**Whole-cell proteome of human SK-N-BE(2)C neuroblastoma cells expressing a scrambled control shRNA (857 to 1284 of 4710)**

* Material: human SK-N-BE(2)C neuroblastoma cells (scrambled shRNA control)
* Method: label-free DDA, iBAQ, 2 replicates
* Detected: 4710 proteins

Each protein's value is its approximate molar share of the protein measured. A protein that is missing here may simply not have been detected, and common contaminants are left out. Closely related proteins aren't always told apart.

857. PHF5A [Q7RTV0]	140 ppm
858. MYG1 [Q9HB07]	140 ppm
859. CSDE1 [O75534]	140 ppm
860. NDUFS3 [O75489]	140 ppm
861. EIF2A [Q9BY44]	140 ppm
862. GRHPR [Q9UBQ7]	140 ppm
863. PAIP2 [Q9BPZ3]	140 ppm
864. GAR1 [Q9NY12]	140 ppm
865. ISOC1 [Q96CN7]	140 ppm
866. GRB2 [P62993]	140 ppm
867. LBR [Q14739]	140 ppm
868. CTSB [P07858]	140 ppm
869. XPO1 [O14980]	140 ppm
870. HDLBP [Q00341]	140 ppm
871. MCTS1 [Q9ULC4]	140 ppm
872. PCNP [Q8WW12]	140 ppm
873. IGF2BP3 [O00425]	140 ppm
874. EIF4G1 [Q04637]	140 ppm
875. STMN2 [Q93045]	140 ppm
876. SMARCA5 [O60264]	140 ppm
877. ESD [P10768]	130 ppm
878. NTMT1 [Q9BV86]	130 ppm
879. PHYHIPL [Q96FC7]	130 ppm
880. MSI2 [Q96DH6]	130 ppm
881. SMN1 [Q16637]	130 ppm
882. FEN1 [P39748]	130 ppm
883. TUBB2B [Q9BVA1]	130 ppm
884. GRPEL1 [Q9HAV7]	130 ppm
885. EWSR1 [Q01844]	130 ppm
886. ECHS1 [P30084]	130 ppm
887. MTDH [Q86UE4]	130 ppm
888. ARCN1 [P48444]	130 ppm
889. MTAP [Q13126]	130 ppm
890. MGST3 [O14880]	130 ppm
891. RRS1 [Q15050]	130 ppm
892. HPCAL1/HPCA [P37235]	130 ppm
893. MYEF2 [Q9P2K5]	130 ppm
894. DNM1L [O00429]	130 ppm
895. ARL3 [P36405]	130 ppm
896. G3BP2 [Q9UN86]	130 ppm
897. TSN [Q15631]	130 ppm
898. IDI1 [Q13907]	130 ppm
899. SSB [P05455]	130 ppm
900. DDX39A [O00148]	130 ppm
901. NOLC1 [Q14978]	130 ppm
902. RPL7L1 [Q6DKI1]	130 ppm
903. SDHA [P31040]	130 ppm
904. TECR [Q9NZ01]	130 ppm
905. SMARCB1 [Q12824]	130 ppm
906. ADAR [P55265]	130 ppm
907. MCM6 [Q14566]	130 ppm
908. PIN4 [Q9Y237]	130 ppm
909. NASP [P49321]	130 ppm
910. COPA [P53621]	130 ppm
911. EIF3G [O75821]	130 ppm
912. IPO5 [O00410]	130 ppm
913. PFAS [O15067]	130 ppm
914. CCAR2 [Q8N163]	130 ppm
915. MRPS7 [Q9Y2R9]	120 ppm
916. OLA1 [Q9NTK5]	120 ppm
917. CTSD [P07339]	120 ppm
918. GNG2 [P59768]	120 ppm
919. DNAJC9 [Q8WXX5]	120 ppm
920. EIF3H [O15372]	120 ppm
921. RRP1B [Q14684]	120 ppm
922. NSUN2 [Q08J23]	120 ppm
923. TIMM50 [Q3ZCQ8]	120 ppm
924. COPE [O14579]	120 ppm
925. NENF [Q9UMX5]	120 ppm
926. NDUFB9 [Q9Y6M9]	120 ppm
927. GGCT [O75223]	120 ppm
928. UFM1 [P61960]	120 ppm
929. LYRM7 [Q5U5X0]	120 ppm
930. KIF5B [P33176]	120 ppm
931. FDFT1 [P37268]	120 ppm
932. SF3A1 [Q15459]	120 ppm
933. BOP1 [Q14137]	120 ppm
934. H2BC12/H2BC12L [O60814]	120 ppm
935. CPSF6 [Q16630]	120 ppm
936. NAXE [Q8NCW5]	120 ppm
937. PMPCA [Q10713]	120 ppm
938. PGLS [O95336]	120 ppm
939. VBP1 [P61758]	120 ppm
940. TXNDC12 [O95881]	120 ppm
941. PSME1 [Q06323]	120 ppm
942. UQCRB [P14927]	120 ppm
943. HP1BP3 [Q5SSJ5]	120 ppm
944. EMD [P50402]	120 ppm
945. PSMD1 [Q99460]	120 ppm
946. KTN1 [Q86UP2]	120 ppm
947. NUMA1 [Q14980]	120 ppm
948. PPP2R2A [P63151]	120 ppm
949. UBE2K [P61086]	120 ppm
950. DDX18 [Q9NVP1]	120 ppm
951. COMT [P21964]	120 ppm
952. DDB1 [Q16531]	120 ppm
953. PTRH2 [Q9Y3E5]	120 ppm
954. TMED4 [Q7Z7H5]	120 ppm
955. ATP5PB [P24539]	120 ppm
956. SMAP [O00193]	120 ppm
957. IMMT [Q16891]	120 ppm
958. COPS3 [Q9UNS2]	120 ppm
959. USP5 [P45974]	120 ppm
960. ZC3HAV1L [Q96H79]	120 ppm
961. POLR2L [P62875]	120 ppm
962. BID [P55957]	110 ppm
963. API5 [Q9BZZ5]	110 ppm
964. CTTN [Q14247]	110 ppm
965. CENPV [Q7Z7K6]	110 ppm
966. PDCD6 [O75340]	110 ppm
967. PPP1CC [P36873]	110 ppm
968. UBXN1 [Q04323]	110 ppm
969. DLAT [P10515]	110 ppm
970. LSM4 [Q9Y4Z0]	110 ppm
971. SPCS2 [Q15005]	110 ppm
972. COPS6 [Q7L5N1]	110 ppm
973. AASDHPPT [Q9NRN7]	110 ppm
974. PAM16 [Q9Y3D7]	110 ppm
975. MT-ATP8 [P03928]	110 ppm
976. SNX2 [O60749]	110 ppm
977. SRSF11 [Q05519]	110 ppm
978. BZW2 [Q9Y6E2]	110 ppm
979. CHD4 [Q14839]	110 ppm
980. PUF60 [Q9UHX1]	110 ppm
981. MAK16 [Q9BXY0]	110 ppm
982. IPO9 [Q96P70]	110 ppm
983. AP2B1 [P63010]	110 ppm
984. EEF1E1 [O43324]	110 ppm
985. SRP72 [O76094]	110 ppm
986. BCCIP [Q9P287]	110 ppm
987. GNPNAT1 [Q96EK6]	110 ppm
988. CIRBP [Q14011]	110 ppm
989. SEC11A [P67812]	110 ppm
990. LMAN2 [Q12907]	110 ppm
991. ADH5 [P11766]	110 ppm
992. ABHD10 [Q9NUJ1]	110 ppm
993. NIFK [Q9BYG3]	110 ppm
994. SPCS3 [P61009]	110 ppm
995. RNF40 [O75150]	110 ppm
996. APOO [Q9BUR5]	110 ppm
997. NTPCR [Q9BSD7]	110 ppm
998. BPNT1 [O95861]	110 ppm
999. HIGD1A [Q9Y241]	110 ppm
1000. SEC61G [P60059]	110 ppm
1001. LTA4H [P09960]	110 ppm
1002. WDR1 [O75083]	110 ppm
1003. ATP5MF [P56134]	110 ppm
1004. MRPS17 [Q9Y2R5]	110 ppm
1005. TSFM [P43897]	110 ppm
1006. PCYOX1L [Q8NBM8]	110 ppm
1007. NDUFS1 [P28331]	110 ppm
1008. C11orf98 [E9PRG8]	110 ppm
1009. ELOVL1 [Q9BW60]	110 ppm
1010. ATG3 [Q9NT62]	110 ppm
1011. NDUFS2 [O75306]	110 ppm
1012. CPNE1 [Q99829]	110 ppm
1013. LSM7 [Q9UK45]	110 ppm
1014. SDF2L1 [Q9HCN8]	110 ppm
1015. GNL3 [Q9BVP2]	110 ppm
1016. PGRMC2 [O15173]	110 ppm
1017. SNRPA [P09012]	100 ppm
1018. TAGLN2 [P37802]	100 ppm
1019. UBE2G2 [P60604]	100 ppm
1020. COPS2 [P61201]	100 ppm
1021. ADISSP [Q9GZN8]	100 ppm
1022. DLST [P36957]	100 ppm
1023. SLC1A5 [Q15758]	100 ppm
1024. VAPA [Q9P0L0]	100 ppm
1025. CDK4 [P11802]	100 ppm
1026. CCDC124 [Q96CT7]	100 ppm
1027. ERP44 [Q9BS26]	100 ppm
1028. DNAJB11 [Q9UBS4]	100 ppm
1029. ENAH [Q8N8S7]	100 ppm
1030. PSMD14 [O00487]	100 ppm
1031. G6PD [P11413]	100 ppm
1032. COPB1 [P53618]	100 ppm
1033. TOMM34 [Q15785]	100 ppm
1034. MCCC2 [Q9HCC0]	100 ppm
1035. ACTN1 [P12814]	100 ppm
1036. HSPA6/HSPA7 [P17066]	100 ppm
1037. SMARCE1 [Q969G3]	100 ppm
1038. PSMD12 [O00232]	100 ppm
1039. NUCKS1 [Q9H1E3]	100 ppm
1040. NOP2 [P46087]	100 ppm
1041. NRAS [P01111]	100 ppm
1042. TOP2A [P11388]	100 ppm
1043. RPA2 [P15927]	100 ppm
1044. EIF2B1 [Q14232]	100 ppm
1045. CYB5B [O43169]	100 ppm
1046. LMNB2 [Q03252]	100 ppm
1047. HDHD5 [Q9BXW7]	100 ppm
1048. UCK2 [Q9BZX2]	100 ppm
1049. EIF5 [P55010]	100 ppm
1050. DYNC1H1 [Q14204]	100 ppm
1051. CARHSP1 [Q9Y2V2]	99 ppm
1052. CBFB [Q13951]	99 ppm
1053. PMVK [Q15126]	99 ppm
1054. SDF4 [Q9BRK5]	99 ppm
1055. NUP93 [Q8N1F7]	99 ppm
1056. COPG1 [Q9Y678]	99 ppm
1057. CHTOP [Q9Y3Y2]	99 ppm
1058. KPNA6 [O60684]	99 ppm
1059. RBM39 [Q14498]	99 ppm
1060. NIPSNAP2 [O75323]	98 ppm
1061. APMAP [Q9HDC9]	98 ppm
1062. GTPBP4 [Q9BZE4]	98 ppm
1063. SNX12 [Q9UMY4]	98 ppm
1064. CRKL [P46109]	98 ppm
1065. RIDA [P52758]	98 ppm
1066. KIF21A [Q7Z4S6]	98 ppm
1067. PSMB7 [Q99436]	98 ppm
1068. GATD3 [P0DPI2]	98 ppm
1069. COPB2 [P35606]	98 ppm
1070. SRSF5 [Q13243]	98 ppm
1071. MXRA7 [P84157]	98 ppm
1072. SEC61A1 [P61619]	97 ppm
1073. VDAC3 [Q9Y277]	97 ppm
1074. VAPB [O95292]	97 ppm
1075. ECH1 [Q13011]	97 ppm
1076. PFKP [Q01813]	97 ppm
1077. PES1 [O00541]	96 ppm
1078. ENY2 [Q9NPA8]	96 ppm
1079. UMPS [P11172]	96 ppm
1080. RSL24D1 [Q9UHA3]	96 ppm
1081. RCN2 [Q14257]	95 ppm
1082. DDAH1 [O94760]	95 ppm
1083. TXN2 [Q99757]	95 ppm
1084. IPO4 [Q8TEX9]	95 ppm
1085. MRPL43 [Q8N983]	95 ppm
1086. UBE2S [Q16763]	95 ppm
1087. NNT [Q13423]	95 ppm
1088. MYH10 [P35580]	94 ppm
1089. NDUFB3 [O43676]	94 ppm
1090. RNH1 [P13489]	94 ppm
1091. SUGT1 [Q9Y2Z0]	93 ppm
1092. SH3GL1 [Q99961]	93 ppm
1093. BCLAF1 [Q9NYF8]	93 ppm
1094. NAA50 [Q9GZZ1]	93 ppm
1095. FABP6 [P51161]	93 ppm
1096. SRP68 [Q9UHB9]	93 ppm
1097. IPO7 [O95373]	93 ppm
1098. ATP5F1E/ATP5F1EP2 [P56381]	93 ppm
1099. SMS [P52788]	93 ppm
1100. LARP1 [Q6PKG0]	93 ppm
1101. PPP1R7 [Q15435]	92 ppm
1102. CSTF1 [Q05048]	92 ppm
1103. PDHA1 [P08559]	92 ppm
1104. TFAM [Q00059]	92 ppm
1105. MTX2 [O75431]	92 ppm
1106. HNRNPH2 [P55795]	92 ppm
1107. TBCB [Q99426]	92 ppm
1108. CSNK2A2 [P19784]	92 ppm
1109. UBE2T [Q9NPD8]	91 ppm
1110. AIP [O00170]	91 ppm
1111. FERMT2 [Q96AC1]	91 ppm
1112. MRPL11 [Q9Y3B7]	91 ppm
1113. PHOX2A [O14813]	91 ppm
1114. XRN2 [Q9H0D6]	91 ppm
1115. HYPK [Q9NX55]	90 ppm
1116. GSTO1 [P78417]	90 ppm
1117. NDUFV1 [P49821]	90 ppm
1118. BCAS2 [O75934]	90 ppm
1119. MRPL41 [Q8IXM3]	90 ppm
1120. TMEM263 [Q8WUH6]	89 ppm
1121. DDX47 [Q9H0S4]	89 ppm
1122. DNAJC7 [Q99615]	89 ppm
1123. PSMD8 [P48556]	89 ppm
1124. ARPC1A [Q92747]	89 ppm
1125. GFM1 [Q96RP9]	89 ppm
1126. RAB21 [Q9UL25]	89 ppm
1127. BAX [Q07812]	89 ppm
1128. PRPF4 [O43172]	89 ppm
1129. MARCKSL1 [P49006]	89 ppm
1130. FKBP5 [Q13451]	89 ppm
1131. XPNPEP1 [Q9NQW7]	89 ppm
1132. DCX [O43602]	88 ppm
1133. LMAN1 [P49257]	88 ppm
1134. ACADM [P11310]	88 ppm
1135. EIF4B [P23588]	88 ppm
1136. ABCF1 [Q8NE71]	88 ppm
1137. NOP16 [Q9Y3C1]	88 ppm
1138. MCRIP1 [C9JLW8]	87 ppm
1139. TMOD1 [P28289]	87 ppm
1140. SDHB [P21912]	87 ppm
1141. OXCT1 [P55809]	87 ppm
1142. CLPP [Q16740]	87 ppm
1143. RECQL [P46063]	87 ppm
1144. NOC2L [Q9Y3T9]	87 ppm
1145. USP14 [P54578]	87 ppm
1146. NDUFAF4 [Q9P032]	86 ppm
1147. LIN7C [Q9NUP9]	86 ppm
1148. CSNK2B [P67870]	86 ppm
1149. SCARB2 [Q14108]	86 ppm
1150. RHEB [Q15382]	85 ppm
1151. RFC5 [P40937]	85 ppm
1152. PRMT5 [O14744]	85 ppm
1153. GRSF1 [Q12849]	85 ppm
1154. COPS4 [Q9BT78]	85 ppm
1155. EIF2B2 [P49770]	84 ppm
1156. CBX1 [P83916]	84 ppm
1157. TBL3 [Q12788]	84 ppm
1158. TMCO1 [Q9UM00]	84 ppm
1159. DDX46 [Q7L014]	84 ppm
1160. TMEM97 [Q5BJF2]	83 ppm
1161. ATP5MG [O75964]	83 ppm
1162. CIAPIN1 [Q6FI81]	83 ppm
1163. QARS1 [P47897]	83 ppm
1164. PBK [Q96KB5]	83 ppm
1165. IARS2 [Q9NSE4]	83 ppm
1166. MRPL13 [Q9BYD1]	83 ppm
1167. TXNRD1 [Q16881]	83 ppm
1168. VPS35 [Q96QK1]	83 ppm
1169. HMOX2 [P30519]	83 ppm
1170. POLR2J/POLR2J3/POLR2J2 [P52435]	83 ppm
1171. ATP5MK [Q96IX5]	83 ppm
1172. PRPF31 [Q8WWY3]	82 ppm
1173. EML4 [Q9HC35]	82 ppm
1174. PPME1 [Q9Y570]	82 ppm
1175. CELF1 [Q92879]	82 ppm
1176. COX20 [Q5RI15]	82 ppm
1177. NDUFS6 [O75380]	82 ppm
1178. TIMM10 [P62072]	82 ppm
1179. MYL1/MYL3 [P05976]	82 ppm
1180. PSMD9 [O00233]	82 ppm
1181. FAM98B [Q52LJ0]	81 ppm
1182. EIF3J [O75822]	81 ppm
1183. KHDRBS3 [O75525]	81 ppm
1184. UBE2C [O00762]	81 ppm
1185. UROD [P06132]	81 ppm
1186. TPR [P12270]	81 ppm
1187. PGAM5 [Q96HS1]	81 ppm
1188. PPIH [O43447]	81 ppm
1189. RRM2 [P31350]	81 ppm
1190. ATP6V1D [Q9Y5K8]	81 ppm
1191. UFC1 [Q9Y3C8]	81 ppm
1192. CISD1 [Q9NZ45]	80 ppm
1193. MRPL52 [Q86TS9]	80 ppm
1194. NSF [P46459]	80 ppm
1195. FKBP2 [P26885]	80 ppm
1196. PRPF8 [Q6P2Q9]	80 ppm
1197. ADRM1 [Q16186]	80 ppm
1198. GUK1 [Q16774]	80 ppm
1199. RRM1 [P23921]	80 ppm
1200. PQBP1 [O60828]	79 ppm
1201. NDUFAF3 [Q9BU61]	79 ppm
1202. SSR1 [P43307]	79 ppm
1203. RFC2 [P35250]	79 ppm
1204. LSM6 [P62312]	79 ppm
1205. ARL6IP5 [O75915]	79 ppm
1206. MLEC [Q14165]	78 ppm
1207. NPEPPS [P55786]	78 ppm
1208. MYCBP [Q99417]	78 ppm
1209. NIT2 [Q9NQR4]	78 ppm
1210. VTA1 [Q9NP79]	78 ppm
1211. TIMM8B [Q9Y5J9]	78 ppm
1212. PRPSAP2 [O60256]	78 ppm
1213. HSPBP1 [Q9NZL4]	78 ppm
1214. NMT1 [P30419]	78 ppm
1215. KLC1 [Q07866]	78 ppm
1216. PAFAH1B1 [P43034]	78 ppm
1217. SMNDC1 [O75940]	78 ppm
1218. ALDH9A1 [P49189]	77 ppm
1219. PGP [A6NDG6]	77 ppm
1220. ARPC2 [O15144]	77 ppm
1221. NLN [Q9BYT8]	77 ppm
1222. ALDH1B1 [P30837]	77 ppm
1223. RBM28 [Q9NW13]	77 ppm
1224. KDM1A [O60341]	77 ppm
1225. RDH11 [Q8TC12]	77 ppm
1226. SRRT [Q9BXP5]	77 ppm
1227. COPS7B [Q9H9Q2]	77 ppm
1228. DPM3 [Q9P2X0]	77 ppm
1229. AMPD2 [Q01433]	77 ppm
1230. PLOD3 [O60568]	77 ppm
1231. SMU1 [Q2TAY7]	76 ppm
1232. RPA1 [P27694]	76 ppm
1233. TRA2A [Q13595]	76 ppm
1234. PTPN11 [Q06124]	76 ppm
1235. PHF6 [Q8IWS0]	76 ppm
1236. ME1 [P48163]	76 ppm
1237. ACAA2 [P42765]	76 ppm
1238. CIAO2B [Q9Y3D0]	76 ppm
1239. TRIP13 [Q15645]	75 ppm
1240. WDR36 [Q8NI36]	75 ppm
1241. COPS5 [Q92905]	75 ppm
1242. NDUFV2 [P19404]	75 ppm
1243. ASNS [P08243]	75 ppm
1244. UQCR10 [Q9UDW1]	75 ppm
1245. MRPL27 [Q9P0M9]	75 ppm
1246. SPTBN1 [Q01082]	75 ppm
1247. AGK [Q53H12]	75 ppm
1248. BZW1 [Q7L1Q6]	75 ppm
1249. XPO5 [Q9HAV4]	74 ppm
1250. PMPCB [O75439]	74 ppm
1251. NDUFB6 [O95139]	74 ppm
1252. CD47 [Q08722]	74 ppm
1253. GCN1 [Q92616]	74 ppm
1254. GDAP1 [Q8TB36]	74 ppm
1255. MRPL15 [Q9P015]	74 ppm
1256. NCBP1 [Q09161]	74 ppm
1257. ZNF326 [Q5BKZ1]	73 ppm
1258. PPA2 [Q9H2U2]	73 ppm
1259. SMC3 [Q9UQE7]	73 ppm
1260. EXOSC3 [Q9NQT5]	73 ppm
1261. BAG6 [P46379]	73 ppm
1262. TACO1 [Q9BSH4]	73 ppm
1263. TAF15 [Q92804]	73 ppm
1264. EMG1 [Q92979]	73 ppm
1265. CDC42SE2 [Q9NRR3]	73 ppm
1266. AP2M1 [Q96CW1]	73 ppm
1267. PYCR2 [Q96C36]	72 ppm
1268. U2SURP [O15042]	72 ppm
1269. THRAP3 [Q9Y2W1]	72 ppm
1270. SMC1A [Q14683]	72 ppm
1271. TFG [Q92734]	72 ppm
1272. UPF1 [Q92900]	72 ppm
1273. TRMT10C [Q7L0Y3]	72 ppm
1274. NAMPT [P43490]	72 ppm
1275. PRPF3 [O43395]	72 ppm
1276. DDX19A/DDX19B [Q9NUU7]	71 ppm
1277. NDUFB8 [O95169]	71 ppm
1278. NSA2 [O95478]	71 ppm
1279. FAM162A [Q96A26]	71 ppm
1280. DNAJC8 [O75937]	71 ppm
1281. STT3A [P46977]	71 ppm
1282. TLN1 [Q9Y490]	71 ppm
1283. P4HA1 [P13674]	71 ppm
1284. CD81 [P60033]	71 ppm